## Toxoplasma gondii TGGT1_315930 (putative integral membrane protein, DUF56 family protein)

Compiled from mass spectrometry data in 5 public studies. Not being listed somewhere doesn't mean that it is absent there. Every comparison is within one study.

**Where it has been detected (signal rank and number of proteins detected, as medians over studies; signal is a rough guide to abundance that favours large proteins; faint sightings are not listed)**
- tachyzoites: #1400 of 4400 (3 studies, 1000 to 1800)
- cultured cells: #1100 of 2600 (1 study)

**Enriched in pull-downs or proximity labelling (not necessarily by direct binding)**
- SDHB-HA pull-down vs QCR2-HA pull-down — anti-HA immunoprecipitations from Toxoplasma gondii tachyzoites — 29-fold (n=4)